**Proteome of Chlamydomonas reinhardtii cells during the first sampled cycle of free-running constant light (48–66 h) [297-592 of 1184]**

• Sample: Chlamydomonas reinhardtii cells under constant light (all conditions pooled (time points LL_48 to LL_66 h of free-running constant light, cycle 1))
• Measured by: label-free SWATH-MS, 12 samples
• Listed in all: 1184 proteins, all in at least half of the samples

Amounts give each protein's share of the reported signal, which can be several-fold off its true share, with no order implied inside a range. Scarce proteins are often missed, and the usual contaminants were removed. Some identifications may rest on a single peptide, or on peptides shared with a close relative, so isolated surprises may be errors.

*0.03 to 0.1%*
• ADP,ATP carrier protein (AAA1)
• Acetyl-coenzyme A synthetase (ACS3)
• L-ascorbate peroxidase (apx1)
• ADP ribosylation factor-like 3 (Arl3)
• Aspartate aminotransferase (AST3)
• Chloroplast ATP synthase delta chain (ATPD)
• H(+)-transporting two-sector ATPase (ATPvA1)
• Catalase (CAT1)
• Uncharacterized protein (CHLRE_01g054850v5)
• Uncharacterized protein (CHLRE_02g084000v5)
• Clp R domain-containing protein (CHLRE_02g090850v5)
• Acyl-coa-binding protein (CHLRE_02g118850v5)
• Uncharacterized protein (CHLRE_02g142206v5)
• NADH dehydrogenase [ubiquinone] iron-sulfur protein 4, mitochondrial (CHLRE_03g146247v5)
• Citrate synthase (CHLRE_03g149100v5)
• 3-oxoacyl-[acyl-carrier-protein] reductase (CHLRE_03g172000v5)
• Aminomethyltransferase (CHLRE_03g193750v5)
• Thylakoid lumen protein (CHLRE_03g198850v5)
• Uncharacterized protein (CHLRE_06g255100v5)
• Uncharacterized protein (CHLRE_06g285401v5)
• RanBD1 domain-containing protein (CHLRE_09g394450v5)
• Thylakoid lumenal 17.4 kDa protein, chloroplastic (CHLRE_09g404000v5)
• Uroporphyrinogen-III synthase (CHLRE_09g409100v5)
• heme oxygenase (biliverdin-producing) (CHLRE_10g423500v5)
• Uncharacterized protein (CHLRE_11g467400v5)
• FAD-binding FR-type domain-containing protein (CHLRE_11g481126v5)
• 60S ribosomal protein L31 (CHLRE_12g489153v5)
• 3-oxoacyl-[acyl-carrier-protein] reductase (CHLRE_12g495850v5)
• Adenylate kinase (CHLRE_12g557600v5)
• RRM domain-containing protein (CHLRE_12g560300v5)
• Uncharacterized protein (CHLRE_16g655150v5)
• K Homology domain-containing protein (CHLRE_16g672750v5)
• Starch synthase, chloroplastic/amyloplastic (CHLRE_17g721500v5)
• Thioredoxin-related protein CITRX (CITRX)
• Mitochondrial cytochrome c oxidase subunit (COX12)
• Mitochondrial cytochrome c oxidase subunit 4, 13 kD (COX4)
• Eukaryotic translation initiation factor 5A (EIF5A)
• NAD-dependent epimerase/dehydratase (EZY22)
• Nucleoside diphosphate kinase (FAP103)
• Ferritin (Fer1)
• Peptidylprolyl isomerase (FKB16-3)
• Dihydrolipoyl dehydrogenase (GCSL)
• Nucleolar protein 10 (NOP10)
• Dihydrolipoyllysine-residue succinyltransferase (OGD2)
• Hydroxymethylbilane synthase (PBGD1)
• LciB (Pmp1)
• Plastid ribosomal protein L10 (PRPL10)
• Plastid ribosomal protein L19 (PRPL19)
• 50S ribosomal protein L31 (PRPL31)
• Plastid ribosomal protein L4 (PRPL4)
• Plastid ribosomal protein L6 (PRPL6)
• Plastid ribosomal protein S13 (PRPS13)
• Plastid ribosomal protein S20 (PRPS20)
• Phosphoserine aminotransferase (PST1)
• Arsenate reductase (RDP3)
• Ribosomal protein S17 (RPS17)
• Sugar nucleotide epimerase (SNE1)
• Chloroplast triosephosphate isomerase (TIM)

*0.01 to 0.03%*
• Acetohydroxyacid dehydratase (AAD1)
• Alanine transaminase (AAT1)
• Acetylglutamate kinase-like protein (AGK1)
• Citrulline--aspartate ligase (AGS1)
• Alanine--glyoxylate transaminase (AGT1)
• Aspartate aminotransferase (AST1)
• Biotin carboxyl carrier protein of acetyl-CoA carboxylase (BCC1)
• Gamma carbonic anhydrase (CAG2)
• Flagellar associated protein (CDC48)
• Chloroplast DnaJ-like protein (CDJ1)
• PsbP C-terminal domain-containing protein (CGL30)
• Protein LHCP TRANSLOCATION DEFECT (CGL38)
• Uncharacterized protein (CGL63)
• Uncharacterized protein (CGL78)
• Uncharacterized protein (CHLRE_01g001100v5)
• Uncharacterized protein (CHLRE_01g004450v5)
• DJ-1_PfpI domain-containing protein (CHLRE_01g004900v5)
• Serine glyoxylate aminotransferase (CHLRE_01g005150v5)
• Carboxypeptidase (CHLRE_01g011300v5)
• Dihydrolipoyl dehydrogenase (CHLRE_01g016514v5)
• argininosuccinate lyase (CHLRE_01g021251v5)
• Lipoyl-binding domain-containing protein (CHLRE_01g037850v5)
• Polyadenylate-binding protein (CHLRE_01g039300v5)
• Iron-binding zinc finger CDGSH type domain-containing protein (CHLRE_01g050550v5)
• Uncharacterized protein (CHLRE_02g079400v5)
• Aspartate carbamoyltransferase (CHLRE_02g079700v5)
• Transcription factor (CHLRE_02g091550v5)
• Transcriptional regulatory protein (CHLRE_02g097550v5)
• C2 domain-containing protein (CHLRE_02g110350v5)
• Uncharacterized protein (CHLRE_02g114450v5)
• Phosphoenolpyruvate carboxykinase (ATP) (CHLRE_02g141400v5)
• NmrA-like domain-containing protein (CHLRE_02g142146v5)
• Alanine--tRNA ligase (CHLRE_02g143200v5)
• Isocitrate dehydrogenase (CHLRE_02g143250v5)
• AAA domain-containing protein (CHLRE_03g144967v5)
• Uncharacterized protein (CHLRE_03g145507v5)
• Uncharacterized protein (CHLRE_03g146447v5)
• EF-hand domain-containing protein (CHLRE_03g150300v5)
• Ribosome-recycling factor, chloroplastic (CHLRE_03g156050v5)
• RNA helicase (CHLRE_03g158750v5)
• CR057 protein (CHLRE_03g172300v5)
• SAP domain-containing protein (CHLRE_03g176100v5)
• Gal_mutarotas_2 domain-containing protein (CHLRE_03g190500v5)
• Asparagine--tRNA ligase (CHLRE_03g193800v5)
• Proton pump-interactor 1 (CHLRE_03g194350v5)
• EF-hand domain-containing protein (CHLRE_03g197500v5)
• Uncharacterized protein (CHLRE_03g200250v5)
• Sulfate adenylyltransferase (CHLRE_03g203850v5)
• Adenosine kinase (CHLRE_03g204601v5)
• Isocitrate dehydrogenase (CHLRE_04g214500v5)
• Elongation factor EF-3 (CHLRE_04g222700v5)
• Diaminopimelate epimerase (CHLRE_05g237400v5)
• Rhodanese domain-containing protein (CHLRE_05g247450v5)
• Pyruvate carboxylase (CHLRE_06g258700v5)
• NAM-associated domain-containing protein (CHLRE_06g259100v5)
• Uncharacterized protein (CHLRE_06g259450v5)
• Photosystem II stability/assembly factor (CHLRE_06g273700v5)
• NAD(P)-binding domain-containing protein (CHLRE_06g274650v5)
• Uncharacterized protein (CHLRE_06g278195v5)
• Phosphoglucomutase (alpha-D-glucose-1,6-bisphosphate-dependent) (CHLRE_06g278210v5)
• Glutamyl-tRNA synthetase (CHLRE_07g313700v5)
• 3-isopropylmalate dehydrogenase (CHLRE_07g325400v5)
• p23 co-chaperone of HSP90 system (CHLRE_07g341550v5)
• Prefoldin subunit 2 (CHLRE_07g342250v5)
• Uncharacterized protein (CHLRE_07g349350v5)
• Nitrogen regulatory protein PII (CHLRE_07g357350v5)
• Uncharacterized protein (CHLRE_08g361850v5)
• PsbP domain-containing protein (CHLRE_08g362900v5)
• Uncharacterized protein (CHLRE_08g365692v5)
• DFDF domain-containing protein (CHLRE_08g378000v5)
• Uncharacterized protein (CHLRE_09g393200v5)
• FAS1 domain-containing protein (CHLRE_09g394200v5)
• DUF3707 domain-containing protein (CHLRE_09g396100v5)
• L-ascorbate peroxidase (CHLRE_09g401886v5)
• Uncharacterized protein (CHLRE_09g406600v5)
• ATP phosphoribosyltransferase (CHLRE_09g410650v5)
• Uncharacterized protein (CHLRE_09g416800v5)
• Methylenetetrahydrofolate reductase (CHLRE_10g433600v5)
• Nop domain-containing protein (CHLRE_10g441400v5)
• CR084 protein (CHLRE_10g458550v5)
• SAP domain-containing protein (CHLRE_11g467576v5)
• Uncharacterized protein (CHLRE_11g467617v5)
• ADP-ribosylglycohydrolase (CHLRE_11g477950v5)
• Uncharacterized protein (CHLRE_11g478800v5)
• CoA carboxyltransferase N-terminal domain-containing protein (CHLRE_12g484000v5)
• Cathepsin X (CHLRE_12g498850v5)
• Uncharacterized protein (CHLRE_12g503450v5)
• Uncharacterized protein (CHLRE_12g507150v5)
• 40S ribosomal protein S28 (CHLRE_12g510450v5)
• Golgi apparatus protein 1 (CHLRE_12g512000v5)
• Acetyl-CoA carboxytransferase (CHLRE_12g519100v5)
• HP domain-containing protein (CHLRE_12g524400v5)
• Nop domain-containing protein (CHLRE_12g525200v5)
• Uncharacterized protein (CHLRE_12g532100v5)
• Uncharacterized protein (CHLRE_12g534450v5)
• Peptidylprolyl isomerase (CHLRE_12g534700v5)
• Uncharacterized protein (CHLRE_12g549350v5)
• Nudix hydrolase domain-containing protein (CHLRE_12g551800v5)
• Programmed cell death protein 5 (CHLRE_12g557800v5)
• Obg-like ATPase 1 (CHLRE_13g562150v5)
• Glucose-1-phosphate adenylyltransferase (CHLRE_13g567950v5)
• Oligopeptidase A (CHLRE_13g572900v5)
• Uncharacterized protein (CHLRE_13g573250v5)
• Large ribosomal subunit protein uL22c (CHLRE_13g580850v5)
• VHS domain-containing protein (CHLRE_13g585100v5)
• Peptide-methionine (R)-S-oxide reductase (CHLRE_14g615000v5)
• Mitochondrial NADH:ubiquinone oxidoreductase 23 kDa subunit (CHLRE_14g617826v5)
• NAC-A/B domain-containing protein (CHLRE_15g635600v5)
• Uncharacterized protein (CHLRE_16g677000v5)
• Uncharacterized protein (CHLRE_16g680700v5)
• Uncharacterized protein (CHLRE_16g687300v5)
• Uncharacterized protein (CHLRE_16g688050v5)
• FAD-binding domain-containing protein (CHLRE_16g690431v5)
• Elongation factor P (CHLRE_16g691000v5)
• Uncharacterized protein (CHLRE_16g695050v5)
• MI domain-containing protein (CHLRE_17g696250v5)
• DnaJ-like protein (CHLRE_17g701500v5)
• Uncharacterized protein (CHLRE_17g706600v5)
• Uncharacterized protein (CHLRE_17g707900v5)
• Pyr_redox_2 domain-containing protein (CHLRE_17g712100v5)
• Thioredoxin-dependent peroxiredoxin (CHLRE_17g715500v5)
• Lupus La protein (CHLRE_17g724200v5)
• Glucosidase 2 subunit beta (CHLRE_17g725350v5)
• Carboxypeptidase (CHLRE_17g734900v5)
• Phosphoribosylamine--glycine ligase (CHLRE_18g749497v5)
• Citrate synthase (CIS1)
• ATP-dependent Clp protease proteolytic subunit (CLPP4)
• Cytochrome c oxidase subunit II (cox2b)
• TPM domain-containing protein (CPLD31)
• Chaperonin 23 (CPN23)
• Chloroplast stem-loop-binding protein (CSP41a)
• Eukaryotic translation initiation factor 3 subunit H (EIF3H)
• Eukaryotic initiation factor (EIF4E)
• Eukaryotic translation initiation factor 6 (EIF6A)
• Adrenodoxin reductase (EZY10)
• Zygote-specific Zys3 like protein (EZY9)
• Fatty acid photodecarboxylase, chloroplastic (FAP)
• Fructose-bisphosphate aldolase (FBA1)
• Peptidylprolyl isomerase (FKB12)
• UDP-glucuronate decarboxylase (GAD1)
• Gamma carbonic anhydrase (Gclp1)
• Glycine cleavage system H protein (GCSH)
• Glutaredoxin, CPYC type (GRX2)
• Glutamine amidotransferase (GUA1)
• 1-hydroxy-2-methyl-2-(E)-butenyl 4-diphosphate synthase (HDS1)
• Histone H2B (HTB38)
• Low-CO2-inducible membrane protein (LCI24)
• Light-harvesting complex stress-related protein 3.1, chloroplastic (LHCSR3.1)
• Malate synthase (MS1)
• Superoxide dismutase (MSD2)
• Nucleic acid binding protein (Nab1)
• NADH:ubiquinone oxidoreductase ND9 subunit (NUO9)
• NADH:ubiquinone oxidoreductase 39 kDa subunit (NUOA9)
• Complex I-B22 (NUOB22)
• Mitochondrial NADH:ubiquinone oxidoreductase 16 kDa subunit (NUOP5)
• NADH:ubiquinone oxidoreductase 13 kD-like subunit (NUOS6)
• Cysteine synthase (OASTL4)
• Glucose-6-phosphate isomerase (PGI1)
• Alpha-1,4 glucan phosphorylase (PHOA)
• Alpha-1,4 glucan phosphorylase (PHOB)
• Plastid lipid associated protein (PLAP10)
• Proteasome subunit alpha type (POA1)
• 20S proteasome alpha subunit G (POA7)
• Plastid ribosomal protein L32 (PRPL32)
• Plastid ribosomal protein S10 (PRPS10)
• Plastid ribosomal protein S6 (PRPS6)
• OEE2-like protein of thylakoid lumen (PSBP3)
• Cytochrome b-c1 complex subunit 7 (QCR7)
• Complex III subunit 9 (QCR9)
• Small rab-related GTPase (RABD1)
• Small rab-related GTPase (RABG1)
• 38 kDa ribosome-associated protein (Rap38)
• Cytochrome b-c1 complex subunit Rieske, mitochondrial (risp)
• Ribulose-phosphate 3-epimerase (RPE1)
• Large ribosomal subunit protein uL16c (rpl16)
• Ribosomal protein L37 (RPL37)
• Acidic ribosomal protein P1 (RPP1)
• Ribosomal protein S10 (RPS10)
• Small ribosomal subunit protein uS2c (rps2-1)
• Ribosomal protein S23 (RPS23)
• SR protein factor (RSZ22)
• Succinate--CoA ligase (SCLA1)
• Alpha-SNAP (SNAPA1)
• thermospermine synthase (SPS1p)
• Glucose-1-phosphate adenylyltransferase (STA6)
• Translation initiation protein (SUI1A)
• Rhodanese-like protein (TEF4)
• Rieske [2Fe-2S] protein (TEF5)
• Inositol phosphatase-like protein (THF1)
• Thiamine thiazole synthase, chloroplastic (THI1)
• Threonine synthase (THS1)
• Thioredoxin h1 (TRXH)
• Uncharacterized lumenal polypeptide (ULP1)

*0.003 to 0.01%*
• F1F0 ATP synthase epsilon subunit (ATP15)
• V-type proton ATPase subunit H (ATPvH)
• Histone H2A (ch2a-IV)
• Uncharacterized protein (CHLRE_01g013350v5)
• Endoplasmic reticulum resident protein 29 C-terminal domain-containing protein (CHLRE_02g098800v5)
• Uncharacterized protein (CHLRE_02g107150v5)
• Arginyl-tRNA synthetase (CHLRE_03g143887v5)
• Chorismate synthase (CHLRE_03g145747v5)
• EF-hand domain-containing protein (CHLRE_03g184250v5)
• Calmodulin (CHLRE_03g202950v5)
• Peptidase M50 domain-containing protein (CHLRE_03g206929v5)
• Uncharacterized protein (CHLRE_05g233305v5)
• Eukaryotic translation initiation factor 3 subunit G (CHLRE_06g269450v5)
• Phosphoglycerate mutase (CHLRE_06g293150v5)
• Eukaryotic translation initiation factor 3 30 kDa subunit (CHLRE_06g308850v5)
• bPH_2 domain-containing protein (CHLRE_08g358540v5)
• Carbamoyl-phosphate synthase (glutamine-hydrolyzing) (CHLRE_08g358580v5)
• H(+)-exporting diphosphatase (CHLRE_09g394436v5)
• GIP1_N domain-containing protein (CHLRE_09g397549v5)
• Mitochondrial import inner membrane translocase subunit Tim21 (CHLRE_09g405550v5)
• Alba domain-containing protein (CHLRE_09g409500v5)
• Nuclear ribonucleoprotein (CHLRE_10g428200v5)
• Prolyl-tRNA synthetase (CHLRE_10g429100v5)
• PB1 domain-containing protein (CHLRE_10g430501v5)
• Maltose O-acetyltransferase (CHLRE_10g454150v5)
• NAD(P)H dehydrogenase (quinone) (CHLRE_10g456050v5)
• 2-C-methyl-D-erythritol 2,4-cyclodiphosphate synthase (CHLRE_12g503550v5)
• 6-phosphogluconate dehydrogenase, decarboxylating (CHLRE_12g526800v5)
• Thioredoxin h2 (CHLRE_12g554850v5)
• PPIase cyclophilin-type domain-containing protein (CHLRE_12g561000v5)
• Uncharacterized protein (CHLRE_13g602450v5)
• Thioredoxin domain-containing protein (CHLRE_14g624201v5)
• Uncharacterized protein (CHLRE_17g741450v5)
• Carbamoyl phosphate synthase, small subunit (CMPS1)
• Peptidyl-prolyl cis-trans isomerase (CYN20-2)
• Eukaryotic translation initiation factor 3 subunit I (EIF3I)
• Glutamate-1-semialdehyde 2,1-aminomutase (GSA)
• NADH:ubiquinone oxidoreductase 17.8 kDa subunit (NUOB10)
• Prohibitin (PHB1)
• Phototropin (PHOT)
• Succinate--CoA ligase (SCLB1a)
• SF-assemblin (sfa)
• Transaldolase (TAL2)
• Uncharacterized protein (TEF10a)
• Mitochondrial inner membrane translocase (TIM9)